Protein content of cultured mouse cells under DMSO vehicle, 31 h into a circadian time course [1-374 of 5996]

Cultured mouse cells were given DMSO vehicle for 1 h, starting 31 h into a time course. The cells serve as the untreated reference for studying how glucocorticoid hormones reset the cellular circadian clock. The whole-cell proteome was measured with isobaric tags.

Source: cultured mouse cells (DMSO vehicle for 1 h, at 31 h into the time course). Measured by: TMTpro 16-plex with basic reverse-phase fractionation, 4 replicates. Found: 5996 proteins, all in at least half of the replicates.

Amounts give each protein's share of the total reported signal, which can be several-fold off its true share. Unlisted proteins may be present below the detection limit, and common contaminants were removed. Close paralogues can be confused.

Symbol	Protein	Abundance (ppm)
Ahnak	AHNAK nucleoprotein	3100
Flnb	Filamin-B	2800
P4hb	Protein disulfide-isomerase	2600
Myh10	Myosin-10	2500
Flna	Filamin-A	2400
Ahnak2	AHNAK nucleoprotein 2	2400
Sptbn1	Spectrin beta chain, non-erythrocytic 1	2400
Rrbp1	Ribosome-binding protein 1	2300
Vcl	Vinculin	2300
Myh9	Myosin-9	2200
Pdia4	Protein disulfide-isomerase A4	2200
Tln1	Talin-1	2200
Eef1a1	Elongation factor 1-alpha 1	2100
Hspa8	Heat shock cognate 71 kDa protein	2100
Hspa5	Endoplasmic reticulum chaperone BiP	2100
Myof	Myoferlin	2000
Pkm	Pyruvate kinase PKM	2000
Pls3	Plastin-3	1900
Col3a1	Collagen alpha-1(III) chain	1900
Vim	Vimentin	1900
Fasn	Fatty acid synthase	1900
Eef2	Elongation factor 2	1800
Atp1a1	Sodium/potassium-transporting ATPase subunit alpha-1	1800
Fbn1	Fibrillin-1	1800
Hspa4	Heat shock 70 kDa protein 4	1800
Sptan1	Spectrin alpha chain, non-erythrocytic 1	1800
Lmna	Prelamin-A/C	1800
Hspd1	60 kDa heat shock protein, mitochondrial	1800
Atp5f1a	ATP synthase F(1) complex subunit alpha, mitochondrial	1700
Anxa2	Annexin A2	1700
Aldh1a1	Aldehyde dehydrogenase 1A1	1600
Ppl	Periplakin	1600
Vcp	Transitional endoplasmic reticulum ATPase	1600
Msn	Moesin	1600
Actn1	Alpha-actinin-1	1600
Hnrnpu	Heterogeneous nuclear ribonucleoprotein U	1600
Immt	MICOS complex subunit Mic60	1600
Cald1	Caldesmon 1	1600
Hsp90b1	Endoplasmin	1600
Rnf213	E3 ubiquitin-protein ligase RNF213	1500
Map4	Microtubule-associated protein 4	1500
Pdia3	Protein disulfide-isomerase A3	1500
Dync1h1	Cytoplasmic dynein 1 heavy chain 1	1500
Rpl3	Large ribosomal subunit protein uL3	1500
Cltc	Clathrin heavy chain 1	1500
Hsp90ab1	Heat shock protein HSP 90-beta	1500
Ncl	Nucleolin	1500
Anxa1	Annexin A1	1400
Prdx5	Peroxiredoxin-5, mitochondrial	1400
Copa	Coatomer subunit alpha	1400
Col1a2	Collagen alpha-2(I) chain	1400
Serpinh1	Serpin H1	1400
Lgals1	Galectin-1	1400
Vcam1	Vascular cell adhesion protein 1	1400
Hmcn1	Hemicentin-1	1400
Lrp1	Prolow-density lipoprotein receptor-related protein 1	1400
Calr	Calreticulin	1400
Tkt	Transketolase	1400
Stip1	Stress-induced-phosphoprotein 1	1400
Eef1g	Elongation factor 1-gamma	1400
Lima1	LIM domain and actin-binding protein 1	1400
Rps2	Small ribosomal subunit protein uS5	1400
Fbln2	Fibulin-2	1400
Rai14	Ankycorbin	1300
Glg1	Golgi apparatus protein 1	1300
Myo1c	Unconventional myosin-Ic	1300
C3	Complement C3	1300
Aldoa	Fructose-bisphosphate aldolase A	1300
Ppia	Peptidyl-prolyl cis-trans isomerase A	1300
Plec	Plectin	1300
Ckap4	Cytoskeleton-associated protein 4	1300
Ptgis	Prostacyclin synthase	1300
Hdlbp	Vigilin	1300
Eea1	Early endosome antigen 1	1300
Snd1	Staphylococcal nuclease domain-containing protein 1	1200
Khsrp	Far upstream element-binding protein 2	1200
Col1a1	Collagen alpha-1(I) chain	1200
Wdr1	WD repeat-containing protein 1	1200
Ddx21	Nucleolar RNA helicase 2	1200
Cand1	Cullin-associated NEDD8-dissociated protein 1	1200
Hspg2	Basement membrane-specific heparan sulfate proteoglycan core protein	1200
Tnks1bp1	182 kDa tankyrase-1-binding protein	1200
Vdac1	Non-selective voltage-gated ion channel VDAC1	1200
Canx	Calnexin	1200
Ywhaz	14-3-3 protein zeta/delta	1200
Aco2	Aconitate hydratase, mitochondrial	1200
Iqgap1	Ras GTPase-activating-like protein IQGAP1	1200
Uba1	Ubiquitin-like modifier-activating enzyme 1	1200
Acly	ATP-citrate synthase	1200
Epb41l2	Band 4.1-like protein 2	1200
Rpn1	Dolichyl-diphosphooligosaccharide--protein glycosyltransferase subunit 1	1200
Tpm4	Tropomyosin alpha-4 chain	1200
Rplp0	Large ribosomal subunit protein uL10	1200
Actn4	Alpha-actinin-4	1200
Hnrnpm	Heterogeneous nuclear ribonucleoprotein M	1200
Atp5f1b	ATP synthase F(1) complex catalytic subunit beta, mitochondrial	1200
Ktn1	Kinectin	1200
Hnrnpk	Heterogeneous nuclear ribonucleoprotein K	1100
Mdh2	Malate dehydrogenase, mitochondrial	1100
Ctsd	Cathepsin D	1100
P4ha1	Prolyl 4-hydroxylase subunit alpha-1	1100
Mprip	Myosin phosphatase Rho-interacting protein	1100
Ranbp2	E3 SUMO-protein ligase RanBP2	1100
Rps3a	Small ribosomal subunit protein eS1	1100
Calu	Calumenin	1100
Prpf8	Pre-mRNA-processing-splicing factor 8	1100
Eprs1	Bifunctional glutamate/proline--tRNA ligase	1100
Macf1	Microtubule-actin cross-linking factor 1, isoforms 1/2/3/4	1100
Hsp90aa1	Heat shock protein HSP 90-alpha	1100
Rpl7a	Large ribosomal subunit protein eL8	1100
Pgm1	Phosphoglucomutase-1	1100
Fn1	Fibronectin	1100
Rps3	Small ribosomal subunit protein uS3	1100
Utrn	Utrophin	1100
Pgk1	Phosphoglycerate kinase 1	1100
Atp2a2	Sarcoplasmic/endoplasmic reticulum calcium ATPase 2	1100
Cct8	T-complex protein 1 subunit theta	1100
Hyou1	Hypoxia up-regulated protein 1	1100
Cobll1	Cordon-bleu protein-like 1	1100
Tpr	Nucleoprotein TPR	1100
Kif5b	Kinesin-1 heavy chain	1100
Cast	Calpastatin	1100
Numa1	Nuclear mitotic apparatus protein 1	1000
Fscn1	Fascin	1000
Basp1	Brain acid soluble protein 1	1000
Eno1	Alpha-enolase	1000
Cfl1	Cofilin-1	1000
Ppib	Peptidyl-prolyl cis-trans isomerase B	1000
Ywhae	14-3-3 protein epsilon	1000
Tpi1	Triosephosphate isomerase	1000
Hspa9	Stress-70 protein, mitochondrial	1000
Anxa5	Annexin A5	1000
Serpinb6	Serpin B6	1000
Plod2	Procollagen-lysine,2-oxoglutarate 5-dioxygenase 2	990
Samhd1	Deoxynucleoside triphosphate triphosphohydrolase SAMHD1	980
Vars1	Valine--tRNA ligase	980
Psmd1	26S proteasome non-ATPase regulatory subunit 1	980
Ecpas	Proteasome adapter and scaffold protein ECM29	970
Pgam1	Phosphoglycerate mutase 1	970
Golgb1	Golgin B1	970
Cap1	Adenylyl cyclase-associated protein 1	960
Myo1d	Unconventional myosin-Id	950
Rack1	Small ribosomal subunit protein RACK1	950
Npm1	Nucleophosmin	950
Mdh1	Malate dehydrogenase, cytoplasmic	940
Gcn1	Stalled ribosome sensor GCN1	940
Snrnp200	U5 small nuclear ribonucleoprotein 200 kDa helicase	940
Serpinb1a	Leukocyte elastase inhibitor A	930
Prrc2c	Protein PRRC2C	930
Tor1aip1	Torsin-1A-interacting protein 1	930
Ezr	Ezrin	930
Nherf1	Na(+)/H(+) exchange regulatory cofactor NHE-RF1	930
Sod1	Superoxide dismutase [Cu-Zn]	920
H4c1	Histone H4	920
Hadha	Trifunctional enzyme subunit alpha, mitochondrial	920
Ddb1	DNA damage-binding protein 1	920
Tpm3-rs7	Tropomyosin 3, related sequence 7	920
Ganab	Neutral alpha-glucosidase AB	910
Cct5	T-complex protein 1 subunit epsilon	910
Taldo1	Transaldolase	910
Eef1b	Elongation factor 1-beta	910
Syne2	Nesprin-2	900
Bag3	BAG family molecular chaperone regulator 3	900
Uso1	General vesicular transport factor p115	900
Psmd2	26S proteasome non-ATPase regulatory subunit 2	890
Hspb1	Heat shock protein beta-1	890
Rpl23a	Large ribosomal subunit protein uL23	890
Aldh2	Aldehyde dehydrogenase, mitochondrial	890
Col12a1	Collagen alpha-1(XII) chain	890
Hnrnpc	Heterogeneous nuclear ribonucleoproteins C1/C2	890
Gvin1	Interferon-induced very large GTPase 1	880
Tgm2	Protein-glutamine gamma-glutamyltransferase 2	880
Atp5pd	ATP synthase peripheral stalk subunit d, mitochondrial	880
Coro1c	Coronin-1C	870
Dctn1	Dynactin subunit 1	870
Rpl7	Large ribosomal subunit protein uL30	870
Egfr	Epidermal growth factor receptor	870
Trim28	Transcription intermediary factor 1-beta	860
Glud1	Glutamate dehydrogenase 1, mitochondrial	860
Lrpprc	Leucine-rich PPR motif-containing protein, mitochondrial	860
Sec31a	Protein transport protein Sec31A	860
Niban2	Protein Niban 2	860
Phb1	Prohibitin 1	850
Eif3a	Eukaryotic translation initiation factor 3 subunit A	850
Matr3	Matrin-3	840
Actc1	Actin, alpha cardiac muscle 1	840
Slc25a3	Solute carrier family 25 member 3	840
Lamb1	Laminin subunit beta-1	840
Eif4g1	Eukaryotic translation initiation factor 4 gamma 1	840
Srrm2	Serine/arginine repetitive matrix protein 2	840
Anxa6	Annexin A6	830
Cct7	T-complex protein 1 subunit eta	830
Lama5	Laminin subunit alpha-5	830
Zyx	Zyxin	820
Prdx1	Peroxiredoxin-1	820
Vwa5a	von Willebrand factor A domain-containing protein 5A	820
Vdac2	Non-selective voltage-gated ion channel VDAC2	820
Got2	Aspartate aminotransferase, mitochondrial	810
Mybbp1a	Myb-binding protein 1A	810
Ltbp1	Latent-transforming growth factor beta-binding protein 1	810
Pgd	6-phosphogluconate dehydrogenase, decarboxylating	810
Usp9x	Ubiquitin carboxyl-terminal hydrolase 9X	810
Ddx5	Probable ATP-dependent RNA helicase DDX5	800
Akap12	A-kinase anchor protein 12	800
Psmd11	26S proteasome non-ATPase regulatory subunit 11	800
Lmnb1	Lamin-B1	800
Tpp2	Tripeptidyl-peptidase 2	800
Rpsa	Small ribosomal subunit protein uS2	800
Sf3b2	Splicing factor 3B subunit 2	790
Dnajc3	DnaJ homolog subfamily C member 3	790
Aars1	Alanine--tRNA ligase, cytoplasmic	790
Mthfd1	C-1-tetrahydrofolate synthase, cytoplasmic	790
Tcof1	Treacle protein	790
Prdx2	Peroxiredoxin-2	790
Parp3	Protein mono-ADP-ribosyltransferase PARP3	780
Acaca	Acetyl-CoA carboxylase 1	780
Pdlim5	PDZ and LIM domain protein 5	780
Rpn2	Dolichyl-diphosphooligosaccharide--protein glycosyltransferase subunit 2	780
Maoa	Amine oxidase [flavin-containing] A	770
Serbp1	SERPINE1 mRNA-binding protein 1	770
Hk1	Hexokinase-1	770
Atp5pb	ATP synthase peripheral stalk subunit b, mitochondrial	770
Vps35	Vacuolar protein sorting-associated protein 35	770
Uaca	Uveal autoantigen with coiled-coil domains and ankyrin repeats	760
Ubap2l	Ubiquitin-associated protein 2-like	760
Pabpc1	Polyadenylate-binding protein 1	750
Psmd3	26S proteasome non-ATPase regulatory subunit 3	750
Marcks	Myristoylated alanine-rich C-kinase substrate	740
Itgb1	Integrin beta-1	740
Ppid	Peptidyl-prolyl cis-trans isomerase D	740
Dhx9	ATP-dependent RNA helicase A	740
Aldh6a1	Methylmalonate-semialdehyde/malonate-semialdehyde dehydrogenase [acylating], mitochondrial	740
Cavin1	Caveolae-associated protein 1	740
Hnrnpul2	Heterogeneous nuclear ribonucleoprotein U-like protein 2	740
Hmgb1	High mobility group protein B1	740
Rpl10a	Large ribosomal subunit protein uL1	740
Cyb5r3	NADH-cytochrome b5 reductase 3	740
Cct4	T-complex protein 1 subunit delta	740
Tjp1	Tight junction protein 1	740
Acaa2	3-ketoacyl-CoA thiolase, mitochondrial	740
Pygb	Glycogen phosphorylase, brain form	730
Map1a	Microtubule-associated protein 1A	730
Lpp	Lipoma-preferred partner homolog	730
FAM120A	Constitutive coactivator of PPAR-gamma-like protein 1	730
Rpl4	Large ribosomal subunit protein uL4	730
Nolc1	Nucleolar and coiled-body phosphoprotein 1	730
Tcp1	T-complex protein 1 subunit alpha	720
Mvp	Major vault protein	720
Ctnna1	Catenin alpha-1	720
Cct3	T-complex protein 1 subunit gamma	720
Sfpq	Splicing factor, proline- and glutamine-rich	720
Rps10	Small ribosomal subunit protein eS10	710
Rps4x	Small ribosomal subunit protein eS4	710
Prkcsh	Glucosidase 2 subunit beta	710
Septin9	Septin-9	710
Mtdh	Protein LYRIC	710
Gdi2	Rab GDP dissociation inhibitor beta	700
Bcap31	B-cell receptor-associated protein 31	700
Rpl6	Large ribosomal subunit protein eL6	700
Slk	STE20-like serine/threonine-protein kinase	700
Gpi	Glucose-6-phosphate isomerase	700
Gstm2	Glutathione S-transferase Mu 2	700
Gstp1	Glutathione S-transferase P 1	700
Mia3	Transport and Golgi organization protein 1 homolog	700
Mars1	Methionine--tRNA ligase, cytoplasmic	700
Top1	DNA topoisomerase 1	700
Hnrnpl	Heterogeneous nuclear ribonucleoprotein L	690
Phb2	Prohibitin-2	690
Dpp3	Dipeptidyl peptidase 3	690
Lars1	Leucine--tRNA ligase, cytoplasmic	690
Ppa1	Inorganic pyrophosphatase	690
Rab7a	Ras-related protein Rab-7a	690
Hdgf	Hepatoma-derived growth factor	690
Cct6a	T-complex protein 1 subunit zeta	690
Rps11	Small ribosomal subunit protein uS17	680
Pitrm1	Presequence protease, mitochondrial	680
Ckap5	Cytoskeleton-associated protein 5	680
Psap	Prosaposin	680
Atp6v1a	V-type proton ATPase catalytic subunit A	680
Dld	Dihydrolipoyl dehydrogenase, mitochondrial	680
Baz1b	Tyrosine-protein kinase BAZ1B	680
Ak3	GTP:AMP phosphotransferase AK3, mitochondrial	670
Rtn4	Reticulon-4	670
Ldha	L-lactate dehydrogenase A chain	670
Flii	Protein flightless-1 homolog	670
Cttn	Src substrate cortactin	670
Ide	Insulin-degrading enzyme	670
Vps13c	Intermembrane lipid transfer protein VPS13C	670
Gart	Trifunctional purine biosynthetic protein adenosine-3	670
St13	Hsc70-interacting protein	670
Hnrnpa2b1	Heterogeneous nuclear ribonucleoproteins A2/B1	670
Dars1	Aspartate--tRNA ligase, cytoplasmic	660
Upf1	Regulator of nonsense transcripts 1	660
Dbn1	Drebrin	660
Clip1	CAP-Gly domain-containing linker protein 1	660
Sf3b1	Splicing factor 3B subunit 1	660
Sucla2	Succinate--CoA ligase [ADP-forming] subunit beta, mitochondrial	660
Nap1l1	Nucleosome assembly protein 1-like 1	660
Aldh18a1	Delta-1-pyrroline-5-carboxylate synthase	650
Hp1bp3	Heterochromatin protein 1-binding protein 3	650
Ap2a2	AP-2 complex subunit alpha-2	650
Hspe1	10 kDa heat shock protein, mitochondrial	650
Ctnnd1	Catenin delta-1	650
Fhl1	Four and a half LIM domains protein 1	650
Ipo5	Importin-5	650
Npepps	Puromycin-sensitive aminopeptidase	650
Plxnb2	Plexin-B2	650
Clic1	Chloride intracellular channel protein 1	640
Eif3b	Eukaryotic translation initiation factor 3 subunit B	640
Farp1	FERM, ARHGEF and pleckstrin domain-containing protein 1	640
Ap2b1	AP-2 complex subunit beta	640
Lamc1	Laminin subunit gamma-1	640
Tnc	Tenascin	640
Cdc42	Cell division control protein 42 homolog	630
Lasp1	LIM and SH3 domain protein 1	630
Eif2s1	Eukaryotic translation initiation factor 2 subunit 1	630
Septin7	Septin-7	630
Chl1	Neural cell adhesion molecule L1-like protein	630
Rps19	Small ribosomal subunit protein eS19	630
Acin1	Apoptotic chromatin condensation inducer in the nucleus	630
Fech	Ferrochelatase, mitochondrial	630
Mrc2	C-type mannose receptor 2	630
Cpt1a	Carnitine O-palmitoyltransferase 1, liver isoform	630
Dst	Dystonin	620
Pdia6	Protein disulfide-isomerase A6	620
Pakap	PALM2-AKAP2 fusion protein	620
Kpnb1	Importin subunit beta-1	620
Myl6	Myosin light polypeptide 6	620
Cdc42bpb	Serine/threonine-protein kinase MRCK beta	620
Etfb	Electron transfer flavoprotein subunit beta	620
Rpl21	Large ribosomal subunit protein eL21	620
Specc1l	Cytospin-A	620
Nup93	Nuclear pore complex protein Nup93	620
Rigi	Antiviral innate immune response receptor RIG-I	620
Ehd1	EH domain-containing protein 1	620
Rbm14	RNA-binding protein 14	620
Akr1a1	Aldo-keto reductase family 1 member A1	620
Aimp1	Aminoacyl tRNA synthase complex-interacting multifunctional protein 1	620
Atl3	Atlastin-3	610
Iars1	Isoleucine--tRNA ligase, cytoplasmic	610
Fubp3	Far upstream element (FUSE) binding protein 3	610
Aak1	AP2-associated protein kinase 1	610
Marcksl1	MARCKS-related protein	610
Hnrnpab	Heterogeneous nuclear ribonucleoprotein A/B	610
Tpm1	Tropomyosin alpha-1 chain	610
Ugp2	UTP--glucose-1-phosphate uridylyltransferase	610
Ssb	Lupus La protein homolog	600
Pals2	Protein PALS2	600
Macroh2a2	Core histone macro-H2A.2	600
Lrrfip1	Leucine-rich repeat flightless-interacting protein 1	600
Xdh	Xanthine dehydrogenase/oxidase	600
Iars2	Isoleucine--tRNA ligase, mitochondrial	600
Rock2	Rho-associated protein kinase 2	600
Abcf1	ATP-binding cassette sub-family F member 1	600
Huwe1	E3 ubiquitin-protein ligase HUWE1	600
Lta4h	Leukotriene A-4 hydrolase	590
Psmd13	26S proteasome non-ATPase regulatory subunit 13	590
Naglu	Alpha-N-acetylglucosaminidase	590
Copb1	Coatomer subunit beta	590
Pdlim7	PDZ and LIM domain protein 7	590
Cavin2	Caveolae-associated protein 2	590
Sf3a1	Splicing factor 3A subunit 1	590
Eftud2	116 kDa U5 small nuclear ribonucleoprotein component	590
Smarca5	SWI/SNF-related matrix-associated actin-dependent regulator of chromatin subfamily A member 5	590
Eif5a	Eukaryotic translation initiation factor 5A-1	590
Rpl18a	Large ribosomal subunit protein eL20	590
Ctsb	Cathepsin B	590
Smpd3	Sphingomyelin phosphodiesterase 3	590
Macroh2a1	Core histone macro-H2A.1	590
Eif3c	Eukaryotic translation initiation factor 3 subunit C	590
Atp6v1c1	V-type proton ATPase subunit C 1	580
Sqor	Sulfide:quinone oxidoreductase, mitochondrial	580
Eif5b	Eukaryotic translation initiation factor 5B	580
Arpc2	Actin-related protein 2/3 complex subunit 2	580

The most abundant proteins are large cytoskeletal and adhesion proteins (AHNAK, filamins, non-muscle myosins, talin, vinculin, spectrins) together with ER chaperones and protein disulfide-isomerases. Fibrillar collagen III and fibrillin-1 also rank highly, which points to matrix-producing, fibroblast-like cells.